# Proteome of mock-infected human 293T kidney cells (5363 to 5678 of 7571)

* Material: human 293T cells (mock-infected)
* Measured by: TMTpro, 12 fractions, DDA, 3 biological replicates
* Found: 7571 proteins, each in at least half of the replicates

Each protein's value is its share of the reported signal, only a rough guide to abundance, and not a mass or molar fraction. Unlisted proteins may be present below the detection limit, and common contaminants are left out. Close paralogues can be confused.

SHARPIN: 6.5 ppm; FHL2: 6.5 ppm; NRBF2: 6.5 ppm; SIGMAR1: 6.4 ppm; PDE3B: 6.4 ppm; PTPN14: 6.4 ppm; ABI1: 6.4 ppm; MRPL18: 6.4 ppm; TRMT13: 6.4 ppm; ARK2N: 6.4 ppm; TRAFD1: 6.4 ppm; PASK: 6.4 ppm.
GOLT1B: 6.4 ppm; RSAD1: 6.4 ppm; INPP5B: 6.4 ppm; ALKBH1: 6.4 ppm; NEURL4: 6.4 ppm; DNAJB2: 6.4 ppm; ORM2: 6.4 ppm; PET100: 6.4 ppm; PECAM1: 6.4 ppm; CNNM4: 6.4 ppm; DUSP11: 6.3 ppm; CIR1: 6.3 ppm.
PHKA1: 6.3 ppm; C15orf40: 6.3 ppm; DHRS11: 6.3 ppm; GTSE1: 6.3 ppm; MIOS: 6.3 ppm; NR2C2AP: 6.3 ppm; EEPD1: 6.3 ppm; IP6K1: 6.3 ppm; JMJD6: 6.3 ppm; MMP15: 6.3 ppm; PIMREG: 6.2 ppm; PSD3: 6.2 ppm.
CLN3: 6.2 ppm; ZNF836: 6.2 ppm; MLLT10: 6.2 ppm; YPEL5: 6.2 ppm; LAMB2: 6.2 ppm; TRMT61B: 6.2 ppm; WASHC2A: 6.2 ppm; MMACHC: 6.2 ppm; GNA12: 6.2 ppm; CEP72: 6.2 ppm; SLC35A2: 6.2 ppm; L3HYPDH: 6.2 ppm.
BCL7C: 6.2 ppm; ZNF579: 6.2 ppm; EMC6: 6.2 ppm; PXMP4: 6.2 ppm; ZNF800: 6.2 ppm; AMFR: 6.1 ppm; BBS4: 6.1 ppm; NFATC2IP: 6.1 ppm; SLC30A7: 6.1 ppm; PRKCI: 6.1 ppm; UVRAG: 6.1 ppm; AMACR: 6.1 ppm.
LRSAM1: 6.1 ppm; INTS8: 6.1 ppm; HDHD2: 6.1 ppm; WDR81: 6.1 ppm; DNMT3B: 6.1 ppm; COBLL1: 6.1 ppm; FAM118B: 6.1 ppm; FAT1: 6.1 ppm; AGAP3: 6.1 ppm; KBTBD6: 6.1 ppm; DOT1L: 6.1 ppm; LATS1: 6.1 ppm.
CCNC: 6.1 ppm; GINS2: 6.1 ppm; TRIM32: 6.1 ppm; PDSS1: 6.1 ppm; NOS1AP: 6 ppm; HECTD4: 6 ppm; GJB1: 6 ppm; S100A9: 6 ppm; DIPK2A: 6 ppm; CGNL1: 6 ppm; RAVER2: 6 ppm; SLC5A3: 6 ppm.
TMPPE: 6 ppm; PTPRA: 6 ppm; QPCTL: 6 ppm; MANBA: 6 ppm; UBAP1: 6 ppm; ATE1: 6 ppm; ZFP1: 6 ppm; SIRT5: 6 ppm; ING1: 6 ppm; ARL15: 6 ppm; NYNRIN: 6 ppm; C2: 6 ppm.
RAD1: 6 ppm; FIGNL1: 6 ppm; SLC35F2: 6 ppm; PJA1: 5.9 ppm; CEP192: 5.9 ppm; GPCPD1: 5.9 ppm; DPM3: 5.9 ppm; GLIPR2: 5.9 ppm; SERPINA3: 5.9 ppm; MAN2A2: 5.9 ppm; GBA2: 5.9 ppm; DAPK3: 5.9 ppm.
HAUS5: 5.9 ppm; TRAPPC9: 5.9 ppm; AKR1C1: 5.9 ppm; MEX3B: 5.9 ppm; DDHD2: 5.9 ppm; INSR: 5.9 ppm; CASTOR2: 5.8 ppm; CDC42EP4: 5.8 ppm; COMMD5: 5.8 ppm; FAM133B: 5.8 ppm; SLC25A46: 5.8 ppm; SYNM: 5.8 ppm.
PLA2G12B: 5.8 ppm; SDHAF3: 5.8 ppm; ABCC5: 5.8 ppm; PAX6: 5.8 ppm; ARHGAP21: 5.8 ppm; CDR2: 5.8 ppm; C11orf54: 5.8 ppm; PAG1: 5.8 ppm; TAF5: 5.8 ppm; BCORL1: 5.8 ppm; CREG1: 5.8 ppm; ACSS1: 5.7 ppm.
TYRO3: 5.7 ppm; DOCK6: 5.7 ppm; MINK1: 5.7 ppm; KANK2: 5.7 ppm; SV2A: 5.7 ppm; OFD1: 5.7 ppm; TAF4: 5.7 ppm; HOXB9: 5.7 ppm; PPP1R18: 5.7 ppm; AAK1: 5.7 ppm; TEPSIN: 5.7 ppm; EPC1: 5.7 ppm.
LENG1: 5.7 ppm; CKAP2L: 5.6 ppm; FBXL20: 5.6 ppm; ULK3: 5.6 ppm; MTIF3: 5.6 ppm; PROM1: 5.6 ppm; PMS1: 5.6 ppm; B3GLCT: 5.6 ppm; NBR1: 5.6 ppm; ARVCF: 5.6 ppm; ADCY6: 5.6 ppm; CFH: 5.6 ppm.
NGRN: 5.6 ppm; ERCC6: 5.6 ppm; MSL1: 5.6 ppm; RALGAPA1: 5.6 ppm; SDC2: 5.6 ppm; RHOB: 5.6 ppm; SF3B5: 5.5 ppm; STAMBP: 5.5 ppm; GGA3: 5.5 ppm; COL4A1: 5.5 ppm; POM121: 5.5 ppm; SERINC3: 5.5 ppm.
GNAO1: 5.5 ppm; CCNDBP1: 5.5 ppm; C11orf68: 5.5 ppm; DDX59: 5.5 ppm; ADAM15: 5.5 ppm; CDK2AP1: 5.5 ppm; FEM1B: 5.5 ppm; PAGR1: 5.5 ppm; CUTC: 5.5 ppm; POLB: 5.5 ppm; CCL20: 5.5 ppm; MFSD5: 5.5 ppm.
SALL1: 5.5 ppm; POT1: 5.4 ppm; RUFY2: 5.4 ppm; MRTFB: 5.4 ppm; TBC1D10A: 5.4 ppm; ATXN1L: 5.4 ppm; BRCA1: 5.4 ppm; ZNF317: 5.4 ppm; WRAP53: 5.4 ppm; STEAP2: 5.4 ppm; SMAD3: 5.4 ppm; H2BC1: 5.4 ppm.
RBM4B: 5.4 ppm; AFAP1: 5.4 ppm; NFATC3: 5.4 ppm; TMEM222: 5.4 ppm; DYNC2I1: 5.4 ppm; MCRIP2: 5.4 ppm; KCT2: 5.4 ppm; LMBR1: 5.4 ppm; NEXN: 5.4 ppm; RNF121: 5.4 ppm; ERAP2: 5.3 ppm; EXO1: 5.3 ppm.
MED26: 5.3 ppm; SLC39A1: 5.3 ppm; ING4: 5.3 ppm; ZMYND11: 5.3 ppm; FGL1: 5.3 ppm; AMBRA1: 5.3 ppm; SERPINE1: 5.3 ppm; PCDH9: 5.3 ppm; OSTF1: 5.3 ppm; INPP5A: 5.3 ppm; GPAM: 5.3 ppm; ZNF286A: 5.3 ppm.
GAN: 5.3 ppm; KIF18A: 5.3 ppm; LRCH3: 5.3 ppm; PRTFDC1: 5.3 ppm; MGMT: 5.3 ppm; MRPL35: 5.3 ppm; FCGRT: 5.3 ppm; FBXO9: 5.3 ppm; NUS1: 5.3 ppm; GALT: 5.3 ppm; CFAP36: 5.3 ppm; SAV1: 5.3 ppm.
PDSS2: 5.3 ppm; WIPF2: 5.3 ppm; SRSF8: 5.2 ppm; VPS35L: 5.2 ppm; ZNF646: 5.2 ppm; FHIP2A: 5.2 ppm; RBP1: 5.2 ppm; DDX11: 5.2 ppm; NAV2: 5.2 ppm; EIF2AK3: 5.2 ppm; BLTP3A: 5.2 ppm; PKP1: 5.2 ppm.
PAM: 5.2 ppm; AJUBA: 5.2 ppm; SUMF1: 5.2 ppm; PHLDB2: 5.2 ppm; SNX14: 5.2 ppm; PPP2R5A: 5.2 ppm; CEP290: 5.2 ppm; STARD3: 5.2 ppm; SGO2: 5.2 ppm; CXorf38: 5.2 ppm; MLLT3: 5.2 ppm; NKAPD1: 5.2 ppm.
PALM3: 5.2 ppm; ANGPTL3: 5.2 ppm; PIK3C2B: 5.1 ppm; PKMYT1: 5.1 ppm; ZBTB21: 5.1 ppm; LMBRD2: 5.1 ppm; FST: 5.1 ppm; PPL: 5.1 ppm; SAPCD2: 5.1 ppm; ZEB1: 5.1 ppm; AP5B1: 5.1 ppm; AKTIP: 5.1 ppm.
ARRB1: 5.1 ppm; AVEN: 5.1 ppm; TPM2: 5.1 ppm; PFKFB2: 5.1 ppm; PANK2: 5.1 ppm; Uncharacterized protein FLJ45252 (Q6ZSR9): 5.1 ppm; ELOVL2: 5.1 ppm; TSPAN13: 5.1 ppm; ADGRE5: 5.1 ppm; TEAD1: 5.1 ppm; TXLNB: 5.1 ppm; RGS19: 5.1 ppm.
CASP9: 5.1 ppm; DCP1B: 5.1 ppm; CCDC9: 5.1 ppm; MFGE8: 5 ppm; SLC18B1: 5 ppm; AIFM2: 5 ppm; HDAC3: 5 ppm; PPP1R12C: 5 ppm; PEX26: 5 ppm; NCOA3: 5 ppm; LLGL2: 5 ppm; CHMP7: 5 ppm.
CAVIN1: 5 ppm; CADPS2: 5 ppm; SERPINB9: 5 ppm; GGPS1: 5 ppm; AP1AR: 5 ppm; MBD1: 5 ppm; MAGI1: 5 ppm; ATP11A: 5 ppm; ARNT: 4.9 ppm; TMLHE: 4.9 ppm; ARSA: 4.9 ppm; DEGS1: 4.9 ppm.
PRKAR2B: 4.9 ppm; FAM76A: 4.9 ppm; RAB6C: 4.9 ppm; PCYOX1L: 4.9 ppm; MCRS1: 4.9 ppm; PEX10: 4.9 ppm; GATA4: 4.9 ppm; GNG12: 4.9 ppm; PIK3R1: 4.9 ppm; SMPD1: 4.9 ppm; SIL1: 4.9 ppm; ATP5MJ: 4.9 ppm.
ZNF655: 4.9 ppm; GALNT4: 4.9 ppm; KLHL15: 4.9 ppm; SIRT2: 4.9 ppm.